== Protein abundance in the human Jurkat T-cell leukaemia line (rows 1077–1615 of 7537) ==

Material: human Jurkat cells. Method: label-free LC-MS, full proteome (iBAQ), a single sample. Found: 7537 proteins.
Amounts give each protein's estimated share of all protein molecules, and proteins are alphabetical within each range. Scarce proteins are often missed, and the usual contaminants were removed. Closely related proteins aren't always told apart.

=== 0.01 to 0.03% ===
AAMDC (Mth938 domain-containing protein); AASDHPPT (L-aminoadipate-semialdehyde dehydrogenase-phosphopantetheinyl transferase); ABCF1 (ATP-binding cassette sub-family F member 1); ABCF2 (ATP-binding cassette sub-family F member 2); ABRAXAS2 (BRISC complex subunit Abraxas 2); ACADVL (Very long-chain specific acyl-CoA dehydrogenase, mitochondrial); ACO1 (Cytoplasmic aconitate hydratase); ACSL4 (Long-chain-fatty-acid--CoA ligase 4); ACSS1 (Acetyl-coenzyme A synthetase 2-like, mitochondrial); ACYP1 (Acylphosphatase-1); ADD1 (Alpha-adducin); ADD3 (Gamma-adducin); ADRM1 (Proteasomal ubiquitin receptor ADRM1); AFG3L2 (Mitochondrial inner membrane m-AAA protease component AFG3L2); AGPS (Alkyldihydroxyacetonephosphate synthase, peroxisomal).
AIMP2 (Aminoacyl tRNA synthase complex-interacting multifunctional protein 2); AK3 (GTP:AMP phosphotransferase AK3, mitochondrial); ALDH4A1 (Delta-1-pyrroline-5-carboxylate dehydrogenase, mitochondrial); ALDH5A1 (Succinate-semialdehyde dehydrogenase, mitochondrial); ALDH6A1 (Methylmalonate-semialdehyde/malonate-semialdehyde dehydrogenase [acylating], mitochondrial); ALDOC (Fructose-bisphosphate aldolase C); AP1G1 (AP-1 complex subunit gamma-1); AP1M1 (AP-1 complex subunit mu-1); AP3S1 (AP-3 complex subunit sigma-1); ARHGAP1 (Rho GTPase-activating protein 1); ARHGAP45 (Rho GTPase-activating protein 45); ARHGEF2 (Rho guanine nucleotide exchange factor 2); ARL3 (ADP-ribosylation factor-like protein 3); ARMC1 (Armadillo repeat-containing protein 1); ASRGL1 (Isoaspartyl peptidase/L-asparaginase).
ATF1/CREM (Cyclic AMP-dependent transcription factor ATF-1); ATG3 (Ubiquitin-like-conjugating enzyme ATG3); ATL3 (Atlastin-3); ATP2B4 (Plasma membrane calcium-transporting ATPase 4); ATP6V1H (V-type proton ATPase subunit H); B2M (Beta-2-microglobulin); BCAT2 (Branched-chain-amino-acid aminotransferase, mitochondrial); BIN2 (Bridging integrator 2); BLVRB (Flavin reductase (NADPH)); BRK1 (Protein BRICK1); BTF3L4 (Transcription factor BTF3 homolog 4); C8orf33 (UPF0488 protein C8orf33); C9orf78 (Splicing factor C9orf78); CAB39 (Calcium-binding protein 39); CAPZA2 (F-actin-capping protein subunit alpha-2).
CARM1 (Histone-arginine methyltransferase CARM1); CARS1 (Cysteine--tRNA ligase, cytoplasmic); CASP3 (Caspase-3); CBFB (Core-binding factor subunit beta); CCAR1 (Cell division cycle and apoptosis regulator protein 1); CCDC134 (Coiled-coil domain-containing protein 134); CD247 (T-cell surface glycoprotein CD3 zeta chain); CD9 (CD9 antigen); CDC73 (Parafibromin); CDIPT (CDP-diacylglycerol--inositol 3-phosphatidyltransferase); CDK12 (Cyclin-dependent kinase 12); CDK2 (Cyclin-dependent kinase 2); CDK5RAP3 (CDK5 regulatory subunit-associated protein 3); CDK9 (Cyclin-dependent kinase 9); CDKN2AIP (CDKN2A-interacting protein).
CELF1 (CUGBP Elav-like family member 1); CGGBP1 (CGG triplet repeat-binding protein 1); CHCHD1 (Small ribosomal subunit protein mS37); CHD4 (Chromodomain-helicase-DNA-binding protein 4); CHI3L2 (Chitinase-3-like protein 2); CHMP1B (Charged multivesicular body protein 1b); CIAPIN1 (Anamorsin); CIRBP (Cold-inducible RNA-binding protein); CISD2 (CDGSH iron-sulfur domain-containing protein 2); CKB (Creatine kinase B-type); CLIC4 (Chloride intracellular channel protein 4); CLINT1 (Clathrin interactor 1); CLPP (ATP-dependent Clp protease proteolytic subunit, mitochondrial); CLTA (Clathrin light chain A); CNP (2',3'-cyclic-nucleotide 3'-phosphodiesterase).
CNPY2 (Canopy FGF signaling regulator 2); COASY (Bifunctional coenzyme A synthase); COMMD1 (COMM domain-containing protein 1); COMT (Catechol O-methyltransferase); COPG1 (Coatomer subunit gamma-1); CORO7 (Coronin-7); COX5B (Cytochrome c oxidase subunit 5B, mitochondrial); CPNE1 (Copine-1); CPNE3 (Copine-3); CPT1A (Carnitine O-palmitoyltransferase 1, liver isoform); CRABP2 (Cellular retinoic acid-binding protein 2); CRKL (Crk-like protein); CSNK2A2 (Casein kinase II subunit alpha'); CSRP1 (Cysteine and glycine-rich protein 1); CUTC (Copper homeostasis protein cutC homolog).
CYFIP1 (Cytoplasmic FMR1-interacting protein 1); CZIB (CXXC motif containing zinc binding protein); DBN1 (Drebrin); DCTD (Deoxycytidylate deaminase); DCTN1 (Dynactin subunit 1); DCTPP1 (dCTP pyrophosphatase 1); DCXR (L-xylulose reductase); DDAH2 (Putative hydrolase DDAH2); DDB2 (DNA damage-binding protein 2); DDRGK1 (DDRGK domain-containing protein 1); DDX21 (Nucleolar RNA helicase 2); DDX23 (Probable ATP-dependent RNA helicase DDX23); DDX42 (ATP-dependent RNA helicase DDX42); DEF6 (Differentially expressed in FDCP 6 homolog); DENR (Density-regulated protein).
DERL1 (Derlin-1); DGKA (Diacylglycerol kinase alpha); DHRS7 (Dehydrogenase/reductase SDR family member 7); DNAJC19 (Mitochondrial import inner membrane translocase subunit TIM14); DNAJC8 (DnaJ homolog subfamily C member 8); DNAJC9 (DnaJ homolog subfamily C member 9); DNMT1 (DNA (cytosine-5)-methyltransferase 1); DNPEP (Aspartyl aminopeptidase); DNTT (DNA nucleotidylexotransferase); DPM1 (Dolichol-phosphate mannosyltransferase subunit 1); DPYSL3 (Dihydropyrimidinase-related protein 3); DRAP1 (Dr1-associated corepressor); DRG1 (Developmentally-regulated GTP-binding protein 1); ECI2 (Enoyl-CoA delta isomerase 2); EEF1E1 (Eukaryotic translation elongation factor 1 epsilon-1).
EIF3D (Eukaryotic translation initiation factor 3 subunit D); EIF3M (Eukaryotic translation initiation factor 3 subunit M); EIF4G2 (Eukaryotic translation initiation factor 4 gamma 2); EIF5 (Eukaryotic translation initiation factor 5); ELF1 (ETS-related transcription factor Elf-1); EMG1 (Ribosomal RNA small subunit methyltransferase NEP1); ENO2 (Gamma-enolase); ERLIN2 (Erlin-2); ERP44 (Endoplasmic reticulum resident protein 44); ESYT1 (Extended synaptotagmin-1); EXOSC4 (Exosome complex component RRP41); FAH (Fumarylacetoacetase); FAM98B (Protein FAM98B); FDFT1 (Squalene synthase); FECH (Ferrochelatase, mitochondrial).
FHIP2A (FHF complex subunit HOOK interacting protein 2A); FHL1 (Four and a half LIM domains protein 1); FIP1L1 (Pre-mRNA 3'-end-processing factor FIP1); FKBP2 (Peptidyl-prolyl cis-trans isomerase FKBP2); FKBP5 (Peptidyl-prolyl cis-trans isomerase FKBP5); FKBP8 (Peptidyl-prolyl cis-trans isomerase FKBP8); FLII (Protein flightless-1 homolog); FLYWCH2 (FLYWCH family member 2); FRG1 (Protein FRG1); FTH1 (Ferritin heavy chain); FUBP3 (Far upstream element-binding protein 3); FXR1 (RNA-binding protein FXR1); G3BP2 (Ras GTPase-activating protein-binding protein 2); GALK1 (Galactokinase); GATAD2A (Transcriptional repressor p66-alpha).
GCDH (Glutaryl-CoA dehydrogenase, mitochondrial); GFPT1 (Glutamine--fructose-6-phosphate aminotransferase [isomerizing] 1); GGCT (Gamma-glutamylcyclotransferase); GGH (Gamma-glutamyl hydrolase); GIMAP4 (GTPase IMAP family member 4); GINS3 (DNA replication complex GINS protein PSF3); GLRX5 (Glutaredoxin-related protein 5, mitochondrial); GLS (Glutaminase kidney isoform, mitochondrial); GNAS (Guanine nucleotide-binding protein G(s) subunit alpha isoforms short); GNB2 (Guanine nucleotide-binding protein G(I)/G(S)/G(T) subunit beta-2); GNPNAT1 (Glucosamine 6-phosphate N-acetyltransferase); GRPEL1 (GrpE protein homolog 1, mitochondrial); GSTM1 (Glutathione S-transferase Mu 1); GSTM3 (Glutathione S-transferase Mu 3); GSTZ1 (Maleylacetoacetate isomerase).
GTF2F2 (General transcription factor IIF subunit 2); GUK1 (Guanylate kinase); H2AC6/H2AC25/H2AC4 (Histone H2A type 1-C); HACD3 (Very-long-chain (3R)-3-hydroxyacyl-CoA dehydratase 3); HAT1 (Histone acetyltransferase type B catalytic subunit); HBS1L (HBS1-like protein); HDLBP (Vigilin); HEBP2 (Heme-binding protein 2); HK1 (Hexokinase-1); HMGN1 (Non-histone chromosomal protein HMG-14); HMGN5 (High mobility group nucleosome-binding domain-containing protein 5); HMOX2 (Heme oxygenase 2); HNRNPDL (Heterogeneous nuclear ribonucleoprotein D-like); HUWE1 (E3 ubiquitin-protein ligase HUWE1); IDH3B (Isocitrate dehydrogenase [NAD] subunit beta, mitochondrial).
IDI1 (Isopentenyl-diphosphate Delta-isomerase 1); IGF2BP3 (Insulin-like growth factor 2 mRNA-binding protein 3); IGF2R (Cation-independent mannose-6-phosphate receptor); IK (Protein Red); IKZF1 (DNA-binding protein Ikaros); IMMT (MICOS complex subunit MIC60); INIP (SOSS complex subunit C); IPO4 (Importin-4); ITGA4 (Integrin alpha-4); IVD (Isovaleryl-CoA dehydrogenase, mitochondrial); KDM1A (Lysine-specific histone demethylase 1A); KIF2A (Kinesin-like protein KIF2A); KLC1 (Kinesin light chain 1); KPNA1 (Importin subunit alpha-5); KPNA3 (Importin subunit alpha-4).
KRAS (GTPase KRas); KTN1 (Kinectin); LAMP2 (Lysosome-associated membrane glycoprotein 2); LNPEP (Leucyl-cystinyl aminopeptidase); LRRFIP1 (Leucine-rich repeat flightless-interacting protein 1); LSS (Lanosterol synthase); LTV1 (Protein LTV1 homolog); LXN (Latexin); LYPLA1 (Acyl-protein thioesterase 1); LYPLA2 (Acyl-protein thioesterase 2); LYPLAL1 (Lysophospholipase-like protein 1); LYRM4 (LYR motif-containing protein 4); MAD2L1 (Mitotic spindle assembly checkpoint protein MAD2A); MAGOH/MAGOHB (Protein mago nashi homolog); MAGT1 (Dolichyl-diphosphooligosaccharide--protein glycosyltransferase subunit MAGT1).
MAP4 (Microtubule-associated protein 4); MAP4K4 (Mitogen-activated protein kinase kinase kinase kinase 4); MAPK1 (Mitogen-activated protein kinase 1); MAPK3 (Mitogen-activated protein kinase 3); MAPKAPK2 (MAP kinase-activated protein kinase 2); MED27 (Mediator of RNA polymerase II transcription subunit 27); MICAL1 ([F-actin]-monooxygenase MICAL1); MOCS2 (Molybdopterin synthase sulfur carrier subunit); MPST (3-mercaptopyruvate sulfurtransferase); MRPL11 (Large ribosomal subunit protein uL11m); MRPL12; MRPS23 (Small ribosomal subunit protein mS23); MRPS28 (Small ribosomal subunit protein bS1m); MTDH (Protein LYRIC); MTHFD2 (Bifunctional methylenetetrahydrofolate dehydrogenase/cyclohydrolase, mitochondrial).
MYCBP (c-Myc-binding protein); MYG1 (MYG1 exonuclease); NAE1 (NEDD8-activating enzyme E1 regulatory subunit); NANS (N-acetylneuraminate-9-phosphate synthase); NAPG (Gamma-soluble NSF attachment protein); NAT10 (RNA cytidine acetyltransferase); NCAPD2 (Condensin complex subunit 1); NCAPH (Condensin complex subunit 2); NCBP1 (Nuclear cap-binding protein subunit 1); NCKAP1L (Nck-associated protein 1-like); NDRG1 (Protein NDRG1); NDRG3 (Protein NDRG3); NELFA (Negative elongation factor A); NGDN (Neuroguidin); NHLRC2 (NHL repeat-containing protein 2).
NIPSNAP2 (Protein NipSnap homolog 2); NNT (NAD(P) transhydrogenase, mitochondrial); NPC2 (NPC intracellular cholesterol transporter 2); NSF (Vesicle-fusing ATPase); NUCB2 (Nucleobindin-2); NUCKS1 (Nuclear ubiquitous casein and cyclin-dependent kinase substrate 1); NUP58 (Nucleoporin p58/p45); NUP62 (Nuclear pore glycoprotein p62); OLA1 (Obg-like ATPase 1); ORMDL2 (ORM1-like protein 2); OSTC (Oligosaccharyltransferase complex subunit OSTC); PDE12 (2',5'-phosphodiesterase 12); PDHA1 (Pyruvate dehydrogenase E1 component subunit alpha, somatic form, mitochondrial); PDS5A (Sister chromatid cohesion protein PDS5 homolog A); PDXP (Chronophin).
PEF1 (Peflin); PFKL (ATP-dependent 6-phosphofructokinase, liver type); PGP (Glycerol-3-phosphate phosphatase); PGRMC1 (Membrane-associated progesterone receptor component 1); PHF6 (PHD finger protein 6); PHPT1 (14 kDa phosphohistidine phosphatase); PLAA (Phospholipase A-2-activating protein); PLCG1 (1-phosphatidylinositol 4,5-bisphosphate phosphodiesterase gamma-1); PMPCA (Mitochondrial-processing peptidase subunit alpha); PMPCB (Mitochondrial-processing peptidase subunit beta); POLDIP3 (Polymerase delta-interacting protein 3); POLE3 (DNA polymerase epsilon subunit 3); POLR1C (DNA-directed RNA polymerases I and III subunit RPAC1); POLR2E (DNA-directed RNA polymerases I, II, and III subunit RPABC1); POLR2L (DNA-directed RNA polymerases I, II, and III subunit RPABC5).
POMP (Proteasome maturation protein); PPA2 (Inorganic pyrophosphatase 2, mitochondrial); PPAT (Amidophosphoribosyltransferase); PPID (Peptidyl-prolyl cis-trans isomerase D); PPIE (Peptidyl-prolyl cis-trans isomerase E); PPIL1 (Peptidyl-prolyl cis-trans isomerase-like 1); PPM1A (Protein phosphatase 1A); PPM1F (Protein phosphatase 1F); PPME1 (Protein phosphatase methylesterase 1); PPP1R2/PPP1R2B (Protein phosphatase inhibitor 2); PPP2R1B (Serine/threonine-protein phosphatase 2A 65 kDa regulatory subunit A beta isoform); PPP2R2A (Serine/threonine-protein phosphatase 2A 55 kDa regulatory subunit B alpha isoform); PPP2R5D (Serine/threonine-protein phosphatase 2A 56 kDa regulatory subunit delta isoform); PPP2R5E (Serine/threonine-protein phosphatase 2A 56 kDa regulatory subunit epsilon isoform); PPP6C (Serine/threonine-protein phosphatase 6 catalytic subunit).
PQBP1 (Polyglutamine-binding protein 1); PRAF2 (PRA1 family protein 2); PRKAA1 (5'-AMP-activated protein kinase catalytic subunit alpha-1); PRKAR2A (cAMP-dependent protein kinase type II-alpha regulatory subunit); PRPF31 (U4/U6 small nuclear ribonucleoprotein Prp31); PRPF40A (Pre-mRNA-processing factor 40 homolog A); PRPSAP1 (Phosphoribosyl pyrophosphate synthase-associated protein 1); PSMB10 (Proteasome subunit beta type-10); PSMD5 (26S proteasome non-ATPase regulatory subunit 5); PSMD9 (26S proteasome non-ATPase regulatory subunit 9); PSMF1 (Proteasome inhibitor PI31 subunit); PSMG1 (Proteasome assembly chaperone 1); PSMG3 (Proteasome assembly chaperone 3); PTPN6 (Tyrosine-protein phosphatase non-receptor type 6); PURA (Transcriptional activator protein Pur-alpha).
QRICH1 (Transcriptional regulator QRICH1); RAB10 (Ras-related protein Rab-10); RAB18 (Ras-related protein Rab-18); RAB35 (Ras-related protein Rab-35); RAB5A (Ras-related protein Rab-5A); RABIF (Guanine nucleotide exchange factor MSS4); RALA (Ras-related protein Ral-A); RANGAP1 (Ran GTPase-activating protein 1); RAVER1; RBM10 (RNA-binding protein 10); RBM17 (Splicing factor 45); RBM26 (RNA-binding protein 26); RBM3 (RNA-binding protein 3); RBM4 (RNA-binding protein 4); RCOR1 (REST corepressor 1).
RECQL (ATP-dependent DNA helicase Q1); REPIN1 (DNA-binding protein REPIN1); RGS10 (Regulator of G-protein signaling 10); RIDA (2-iminobutanoate/2-iminopropanoate deaminase); RILPL2 (RILP-like protein 2); RNF114 (E3 ubiquitin-protein ligase RNF114); RNF126 (E3 ubiquitin-protein ligase RNF126); RNPEP (Aminopeptidase B); RPA2 (Replication protein A 32 kDa subunit); RPA3 (Replication protein A 14 kDa subunit); RPIA (Ribose-5-phosphate isomerase); RPL22L1 (Ribosomal protein eL22-like); RPRD1B (Regulation of nuclear pre-mRNA domain-containing protein 1B); RRM1 (Ribonucleoside-diphosphate reductase large subunit); RSRC2 (Arginine/serine-rich coiled-coil protein 2).
RTF1 (RNA polymerase-associated protein RTF1 homolog); SART3 (Spliceosome associated factor 3, U4/U6 recycling protein); SEC11A (Signal peptidase complex catalytic subunit SEC11A); SEC23A (Protein transport protein Sec23A); SEC23B (Protein transport protein Sec23B); SEC24C (Protein transport protein Sec24C); SEC31A (Protein transport protein Sec31A); SELENOH (Selenoprotein H); SEPHS1 (Selenide, water dikinase 1); SEPTIN11 (Septin-11); SERPINB8 (Serpin B8); SF3B6 (Splicing factor 3B subunit 6); SHMT1 (Serine hydroxymethyltransferase, cytosolic); SIGMAR1 (Sigma non-opioid intracellular receptor 1); SLC1A5 (Neutral amino acid transporter B(0)).
SLC25A21 (Mitochondrial 2-oxodicarboxylate carrier); SLC7A1 (High affinity cationic amino acid transporter 1); SMARCA4 (SWI/SNF-related matrix-associated actin-dependent regulator of chromatin subfamily A member 4); SMARCB1 (SWI/SNF-related matrix-associated actin-dependent regulator of chromatin subfamily B member 1); SMARCC2 (SWI/SNF complex subunit SMARCC2); SMNDC1 (Survival of motor neuron-related-splicing factor 30); SMU1 (WD40 repeat-containing protein SMU1); SNAP29 (Synaptosomal-associated protein 29); SNRNP200 (U5 small nuclear ribonucleoprotein 200 kDa helicase); SNRPC (U1 small nuclear ribonucleoprotein C); SNW1 (SNW domain-containing protein 1); SNX5 (Sorting nexin-5); SNX6 (Sorting nexin-6); SPCS3 (Signal peptidase complex subunit 3); SRPK1 (SRSF protein kinase 1).
SRSF4 (Serine/arginine-rich splicing factor 4); SSR1 (Translocon-associated protein subunit alpha); STARD10 (START domain-containing protein 10); STAT1 (Signal transducer and activator of transcription 1-alpha/beta); STK24 (Serine/threonine-protein kinase 24); SUMF2 (Inactive C-alpha-formylglycine-generating enzyme 2); SUMO3 (Small ubiquitin-related modifier 3); SURF4 (Surfeit locus protein 4); SYNCRIP (Heterogeneous nuclear ribonucleoprotein Q); TCOF1 (Treacle protein); TFG (Protein TFG); THOC1 (THO complex subunit 1); TKFC (Triokinase/FMN cyclase); TM9SF3 (Transmembrane 9 superfamily member 3); TMEM205 (Transmembrane protein 205).
TOX4/TOX3 (TOX high mobility group box family member 4); TPP2 (Tripeptidyl-peptidase 2); TRAF3IP3 (TRAF3-interacting JNK-activating modulator); TRAV8-4 (T cell receptor alpha variable 8-4); TRIP13 (Pachytene checkpoint protein 2 homolog); TSG101 (Tumor susceptibility gene 101 protein); TSNAX (Translin-associated protein X); TSR1 (Pre-rRNA-processing protein TSR1 homolog); TTC1 (Tetratricopeptide repeat protein 1); TTLL12 (Tubulin--tyrosine ligase-like protein 12); TWF2 (Twinfilin-2); TXNL1 (Thioredoxin-like protein 1); UBE2K (Ubiquitin-conjugating enzyme E2 K); UBL5 (Ubiquitin-like protein 5); UBLCP1 (Ubiquitin-like domain-containing CTD phosphatase 1).
UBTF (Nucleolar transcription factor 1); UBXN1 (UBX domain-containing protein 1); UCHL3 (Ubiquitin carboxyl-terminal hydrolase isozyme L3); UCHL5 (Ubiquitin carboxyl-terminal hydrolase isozyme L5); UCK2 (Uridine-cytidine kinase 2); UFL1 (E3 UFM1-protein ligase 1); UGGT1 (UDP-glucose:glycoprotein glucosyltransferase 1); UGP2 (UTP--glucose-1-phosphate uridylyltransferase); UMPS (Uridine 5'-monophosphate synthase); UQCRC1 (Cytochrome b-c1 complex subunit 1, mitochondrial); UQCRC2 (Cytochrome b-c1 complex subunit 2, mitochondrial); UROD (Uroporphyrinogen decarboxylase); USP10 (Ubiquitin carboxyl-terminal hydrolase 10); USP39 (Ubiquitin carboxyl-terminal hydrolase 39); VAPA (Vesicle-associated membrane protein-associated protein A).
VASP (Vasodilator-stimulated phosphoprotein); VDAC3 (Non-selective voltage-gated ion channel VDAC3); VPS26B (Vacuolar protein sorting-associated protein 26B); VPS29 (Vacuolar protein sorting-associated protein 29); VPS35 (Vacuolar protein sorting-associated protein 35); VPS4B (Vacuolar protein sorting-associated protein 4B); VRK1 (Serine/threonine-protein kinase VRK1); VTA1 (Vacuolar protein sorting-associated protein VTA1 homolog); WASF2 (Actin-binding protein WASF2); WDR5 (WD repeat-containing protein 5); WRNIP1 (ATPase WRNIP1); WTAP (Pre-mRNA-splicing regulator WTAP); XPNPEP1 (Xaa-Pro aminopeptidase 1); XPO5 (Exportin-5); XPOT (Exportin-T).
XRN2 (5'-3' exoribonuclease 2); YRDC (Threonylcarbamoyl-AMP synthase); YY1 (Transcriptional repressor protein YY1); ZPR1 (Zinc finger protein ZPR1); ZYX (Zyxin).

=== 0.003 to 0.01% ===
AFG2A (ATPase family gene 2 protein homolog A); AMPD2 (AMP deaminase 2); AP1B1 (AP-1 complex subunit beta-1); APIP (Methylthioribulose-1-phosphate dehydratase); ARF6 (ADP-ribosylation factor 6); ARFGAP2 (ADP-ribosylation factor GTPase-activating protein 2); CAMK4 (Calcium/calmodulin-dependent protein kinase type IV); CAPNS1 (Calpain small subunit 1); CDK11B (Cyclin-dependent kinase 11B); CFAP20 (Cilia- and flagella-associated protein 20); CHD1L (Chromodomain-helicase-DNA-binding protein 1-like); CHERP (Calcium homeostasis endoplasmic reticulum protein); CKMT1A (Creatine kinase U-type, mitochondrial); COPS3 (COP9 signalosome complex subunit 3); CPSF2 (Cleavage and polyadenylation specificity factor subunit 2); CPT2 (Carnitine O-palmitoyltransferase 2, mitochondrial); DCAF7 (DDB1- and CUL4-associated factor 7); DCTN4 (Dynactin subunit 4); DDX18 (ATP-dependent RNA helicase DDX18); DECR1 (2,4-dienoyl-CoA reductase [(3E)-enoyl-CoA-producing], mitochondrial); DHRS4 (Dehydrogenase/reductase SDR family member 4); DRG2 (Developmentally-regulated GTP-binding protein 2); DYNLT1 (Dynein light chain Tctex-type 1); EBNA1BP2 (Probable rRNA-processing protein EBP2); EIF4A2 (Eukaryotic initiation factor 4A-II); FANCI (Fanconi anemia group I protein).
FARSA (Phenylalanine--tRNA ligase alpha subunit); FDXR (NADPH:adrenodoxin oxidoreductase, mitochondrial); FSCN1 (Fascin); GBP1 (Guanylate-binding protein 1); GPALPP1 (GPALPP motifs-containing protein 1); GTPBP4 (GTP-binding protein 4); HGS (Hepatocyte growth factor-regulated tyrosine kinase substrate); IARS2 (Isoleucine--tRNA ligase, mitochondrial); ILKAP (Integrin-linked kinase-associated serine/threonine phosphatase 2C); IMPDH1 (Inosine-5'-monophosphate dehydrogenase 1); IQGAP2 (Ras GTPase-activating-like protein IQGAP2); IRF2BP2 (Interferon regulatory factor 2-binding protein 2); ITK (Tyrosine-protein kinase ITK/TSK); JAGN1 (Protein jagunal homolog 1); JPT2 (Jupiter microtubule associated homolog 2); LEF1 (Lymphoid enhancer-binding factor 1); LETM1 (Mitochondrial proton/calcium exchanger protein); MAP1LC3B/MAP1LC3B2 (Microtubule-associated protein 1 light chain 3 beta); MAPRE2 (Microtubule-associated protein RP/EB family member 2); MRPL14 (Large ribosomal subunit protein uL14m); MRPL53 (Large ribosomal subunit protein mL53); MRPS22 (Small ribosomal subunit protein mS22); MRPS34 (Small ribosomal subunit protein mS34); MTREX (Exosome RNA helicase MTR4); MYBBP1A (Myb-binding protein 1A); MYO18A (Unconventional myosin-XVIIIa).
MYO1B (Unconventional myosin-Ib); NCAPG (Condensin complex subunit 3); NCLN (BOS complex subunit NCLN); NUDCD1 (NudC domain-containing protein 1); NUP93 (Nuclear pore complex protein Nup93); OGDH (2-oxoglutarate dehydrogenase complex component E1); PAXX (Protein PAXX); PDLIM5 (PDZ and LIM domain protein 5); PITPNA (Phosphatidylinositol transfer protein alpha isoform); PITRM1 (Presequence protease, mitochondrial); PNPT1 (Polyribonucleotide nucleotidyltransferase 1, mitochondrial); POLD4 (DNA polymerase delta subunit 4); POLR1E (DNA-directed RNA polymerase I subunit RPA49); POLR2B (DNA-directed RNA polymerase II subunit RPB2); PPP1CB (Serine/threonine-protein phosphatase PP1-beta catalytic subunit); PREP (Prolyl endopeptidase); PRKAR1A (cAMP-dependent protein kinase type I-alpha regulatory subunit); PRPF3 (U4/U6 small nuclear ribonucleoprotein Prp3); PRPF6 (Pre-mRNA-processing factor 6); RAB8B (Ras-related protein Rab-8B); RAP2C (Ras-related protein Rap-2c); RBM28 (RNA-binding protein 28); REEP5 (Receptor expression-enhancing protein 5); RING1 (E3 ubiquitin-protein ligase RING1); RPL26L1 (Ribosomal protein uL24-like); SASH3 (SAM and SH3 domain-containing protein 3).
SELENOF (Selenoprotein F); SH3GLB2 (Endophilin-B2); SIT1 (Signaling threshold-regulating transmembrane adapter 1); SMAD2 (Mothers against decapentaplegic homolog 2); SMARCC1 (SWI/SNF complex subunit SMARCC1); SMC3 (Structural maintenance of chromosomes protein 3); SPAG7 (Sperm-associated antigen 7); SRRM2 (Serine/arginine repetitive matrix protein 2); SRSF10 (Serine/arginine-rich splicing factor 10); STAM (Signal transducing adapter molecule 1); STAMBP (STAM-binding protein); STAT3 (Signal transducer and activator of transcription 3); STOML2 (Stomatin-like protein 2, mitochondrial); SYAP1 (Synapse-associated protein 1); TAF10 (Transcription initiation factor TFIID subunit 10); TAPBP (Tapasin); TBCD (Tubulin-specific chaperone D); THOC3 (THO complex subunit 3); TIMM13 (Mitochondrial import inner membrane translocase subunit Tim13); TMCO1 (Calcium load-activated calcium channel); TOMM34 (Mitochondrial import receptor subunit TOM34); TOMM70 (Mitochondrial import receptor subunit TOM70); TP53I11 (Tumor protein p53-inducible protein 11); TPT1 (Translationally-controlled tumor protein); TRAM1 (Translocating chain-associated membrane protein 1); TRAPPC4 (Trafficking protein particle complex subunit 4).
TRBC1/TRBC2 (T cell receptor beta constant 1); TRIM25 (E3 ubiquitin/ISG15 ligase TRIM25); UBA6 (Ubiquitin-like modifier-activating enzyme 6); UBL4A (Ubiquitin-like protein 4A); UBXN7 (UBX domain-containing protein 7); USP7 (Ubiquitin carboxyl-terminal hydrolase 7); VAMP3/VAMP2 (Vesicle-associated membrane protein 3); VAV1 (Proto-oncogene vav); WDHD1 (WD repeat and HMG-box DNA-binding protein 1); XRCC4 (DNA repair protein XRCC4).